## Cuticle collagen bli-1 (bli-1) in Caenorhabditis elegans

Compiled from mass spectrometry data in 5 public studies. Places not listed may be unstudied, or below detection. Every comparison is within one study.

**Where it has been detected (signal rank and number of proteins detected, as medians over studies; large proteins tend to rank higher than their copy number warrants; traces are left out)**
- L4 larva: #770 of 6000 (1 study)
- young adult: #1300 of 4900 (3 studies, 560 to 1700)

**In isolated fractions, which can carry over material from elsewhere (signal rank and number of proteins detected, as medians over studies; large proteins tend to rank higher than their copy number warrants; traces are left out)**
- L4 larva, mitochondria: #1300 of 5900 (1 study)

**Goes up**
- 200 µg/mL silica nanoparticles vs water mock control — whole 4-day-old adult Caenorhabditis elegans EG1285 unc-47p::GFP GABAergic reporter worms — quantified only in silica NPs (n=6)

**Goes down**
- cisplatin (300 ug/ml, 6 h) vs untreated — 1-day-old adult Caenorhabditis elegans wild-type worms — 4-fold (n=4)
- cisplatin (300 ug/ml, 6 h) vs untreated, in sek-1 mutants — 1-day-old adult Caenorhabditis elegans sek-1 mutant worms — 2.5-fold (n=4)